**Irak1 Interleukin-1 receptor-associated kinase 1, Mus musculus**

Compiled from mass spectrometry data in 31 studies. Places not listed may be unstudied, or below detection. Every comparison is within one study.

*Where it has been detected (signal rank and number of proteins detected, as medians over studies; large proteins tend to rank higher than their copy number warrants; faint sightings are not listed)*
* microglia; #980 of 6300 (5 studies, 560 to 3500)
* pelvis; #2000 of 6100 (1 study)
* forearm bone; #2100 of 6400 (1 study)
* peritoneal macrophages; #2500 of 6800 (1 study)
* splenic red pulp macrophages; #2600 of 6400 (1 study)
* pancreas; #3500 of 7900 (1 study)
* pancreatic islets; #3700 of 8400 (3 studies, 3300 to 5100)
* activated CD4+ T cells; #2900 of 4600 (2 studies, 2700 to 3000)
* intestinal crypts; #2800 of 4100 (1 study)
* brain; #3900 of 7600 (2 studies, 2900 to 5000)
* glomeruli; #4400 of 9700 (1 study)
* femur; #3700 of 6200 (1 study)
* embryonic fibroblasts; #4200 of 7800 (2 studies, 3700 to 4700)
* brown adipose tissue; #4000 of 7000 (2 studies, 3100 to 4900)
* visceral adipose tissue; #4500 of 8700 (1 study)
* cultured microglia; #4100 of 7000 (1 study)
* podocytes; #4200 of 7400 (1 study)
* subcutaneous adipose tissue; #4600 of 8700 (1 study)
* B cells; #4600 of 7500 (1 study)
* gonadal white adipocytes; #4800 of 7600 (1 study)
* striatum; #5200 of 8800 (1 study)
* thalamus; #5500 of 8800 (1 study)
* lung; #5300 of 7900 (1 study)
* blood progenitor cells; #5400 of 8300 (1 study)

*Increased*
* 50 nM rapamycin (40 h) vs DMSO in Ctu1 knockout cells, in mouse EPP2 pancreatic cancer cells with doxycycline-induced Cas9: 1.5-fold (n=5)
* CCl4 vs olive oil control, in liver of male C57BL/6 mice: 1.3-fold (n=3)

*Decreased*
* activated vs naive, in primary B cells from mouse lymph nodes: 1.5-fold (n=3)
* TLR9 ligand added vs none, in wild-type B cells stimulated with anti-IgM and anti-CD40, in splenic CD23+ B cells from mice, purified and stimulated in vitro: 2.3-fold (n=4)
* TLR9 ligand added vs none, in Rock1 knockout B cells stimulated with anti-IgM and anti-CD40, in splenic CD23+ B cells from mice, purified and stimulated in vitro: 2.1-fold (n=4)
* anti-IgM + anti-CD40 (40 h) vs naive, in B cells purified from lymph nodes of adult C57BL/6 mice: 2-fold (n=3)
* anti-IgM + anti-CD40 + IL-4 (40 h) vs naive, in B cells purified from lymph nodes of adult C57BL/6 mice: 1.9-fold (n=3)
* medium from Atg7 knockout adipocytes vs medium from wild type adipocytes, both on high-fat diet, in medium conditioned for 24 h by gonadal white adipose tissue adipocytes from high-fat-diet-fed mice: 1.7-fold (n=4)
* LPS (24 h) vs untreated, in wild type cells, in immortalized adult-derived mouse microglial (IMG) cells: 1.6-fold (n=3)
* NPLC0393 vs no NPLC0393, both with CCl4, in liver of male C57BL/6 mice: 1.4-fold (n=3)
* IgE and IL-33 vs untreated, in cultured primary mouse mast cells: 4.3-fold (n=4)
* IL-4 and IL-33 vs untreated, in cultured primary mouse mast cells: 2.3-fold (n=4)
* IgE, IL-4 and IL-33 vs untreated, in cultured primary mouse mast cells: 2.2-fold (n=4)
* APP NL-G-F knock-in vs wild type, 12 months old, in CD11b-positive microglia isolated from cerebrum of mice: 1.6-fold (n=3)